# Arabidopsis thaliana At1g29670 – GDSL esterase/lipase At1g29670

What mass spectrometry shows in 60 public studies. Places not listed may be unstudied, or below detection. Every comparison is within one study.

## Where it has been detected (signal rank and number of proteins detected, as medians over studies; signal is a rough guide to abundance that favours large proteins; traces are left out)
- leaf epidermis	no. 100 of 3700 (1 study)
- leaf epidermis (Arabidopsis thaliana with Fusarium graminearum)	no. 100 of 3600 (1 study)
- leaf trichomes	no. 220 of 940 (1 study)
- leaf	no. 370 of 2100 (17 studies, middle half 220 to 570)
- rosette	no. 490 of 3100 (4 studies, 330 to 650)
- shoot	no. 590 of 4100 (6 studies, 320 to 1200)
- seedling	no. 580 of 3800 (19 studies, middle half 490 to 800)
- seedling (Arabidopsis thaliana with Actinacidiphila cocklensis)	no. 570 of 2400 (1 study)
- phyllosphere (Methylobacterium extorquens with Arabidopsis thaliana)	no. 590 of 2200 (1 study)
- seedling (Arabidopsis thaliana with Actinacidiphila bryophytorum)	no. 630 of 2400 (1 study)
- whole plant	no. 1200 of 4500 (4 studies, 370 to 1900)
- root	no. 2400 of 4700 (2 studies, 1100 to 3700)
- seed	no. 5400 of 7800 (1 study)

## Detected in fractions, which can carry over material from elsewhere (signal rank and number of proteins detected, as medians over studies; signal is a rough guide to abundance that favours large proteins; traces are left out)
- leaf apoplast, apoplastic fluid	no. 2 of 1400 (2 studies, 1 to 3)
- leaf apoplast, apoplastic fluid (Arabidopsis thaliana with Albugo laibachii)	no. 6 of 2000 (1 study)
- rosette, apoplast	no. 5 of 820 (1 study)
- leaf apoplast, apoplastic fluid (Arabidopsis thaliana with Albugo candida)	no. 8 of 2000 (1 study)
- leaf, ammonium sulfate fraction	no. 53 of 1300 (1 study)
- leaf, apoplastic fluid	no. 140 of 1300 (1 study)
- leaf, cell wall	no. 220 of 2300 (1 study)
- hypocotyl, cytosol	no. 580 of 2900 (1 study)

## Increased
- 150 mM NaCl (24 h) vs control medium, in roots of 21-day-old Arabidopsis thaliana Col-0 seedlings: 2.2-fold (n=3)
- ctu2 mutant vs wild type, in roots of 15-day-old Arabidopsis thaliana seedlings: 1.8-fold (n=6)
- 72 h vs 48 h after imbibition, in seeds of Arabidopsis thaliana Col-0: 4.4-fold (n=3)
- nitrogen starvation vs control with nitrogen, in Arabidopsis thaliana Col-0 plants: 1.7-fold (n=4)

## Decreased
- combined high light and chilling stress (72 h) vs control conditions, in Col-0, in rosette leaves of Arabidopsis thaliana Col-0 plants: 1.8-fold (n=3)
- iron deficiency vs control, in rosette leaves of hydroponically grown Arabidopsis thaliana Col-0 plants: 1.7-fold (n=4)
- simultaneous copper and iron deficiency vs control, in rosette leaves of hydroponically grown Arabidopsis thaliana Col-0 plants: 1.8-fold (n=4)
- cold acclimation vs non-acclimated, in apoplastic cell wall-associated proteins extracted with CaCl2 from rosettes of Arabidopsis thaliana accession N14: 1.8-fold (n=4)
- 150 mM NaCl for 2 days vs untreated, in Col-0, in seedlings of Arabidopsis thaliana Col-0: 2.1-fold (n=3)
- var1-1 mutant vs wild type, under cold stress at 12 °C, in whole Arabidopsis thaliana plants: 2-fold (n=3)
- carbon starvation vs control with carbon, in atg5 knockout, in Arabidopsis thaliana plants: 1.7-fold (n=4)
- carbon starvation vs control with carbon, in atg7 knockout, in Arabidopsis thaliana plants: 2.1-fold (n=4)

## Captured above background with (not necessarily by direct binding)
- K48-linked tetraubiquitin pull-down vs monoubiquitin, in pull-downs from leaves of four-week-old Arabidopsis thaliana plants 24 h after inoculation with Pseudomonas syringae pv. maculicola ES4326: 3.2-fold (n=3)
- M1-linked tetraubiquitin pull-down vs monoubiquitin, in pull-downs from leaves of four-week-old Arabidopsis thaliana plants 24 h after inoculation with Pseudomonas syringae pv. maculicola ES4326: 3.2-fold (n=3)
- K48-linked tetraubiquitin pull-down vs monoubiquitin, in pull-downs from leaves of four-week-old Arabidopsis thaliana plants 24 h after spraying with 0.5 mM salicylic acid: 4.9-fold (n=3)
- M1-linked tetraubiquitin pull-down vs monoubiquitin, in pull-downs from leaves of four-week-old Arabidopsis thaliana plants 24 h after spraying with 0.5 mM salicylic acid: 4.7-fold (n=3)
- 5PCP-InsP5 bead pull-down vs control beads, in shoots of 3-week-old Arabidopsis thaliana seedlings: quantified only in InsP7 analog beads (n=2)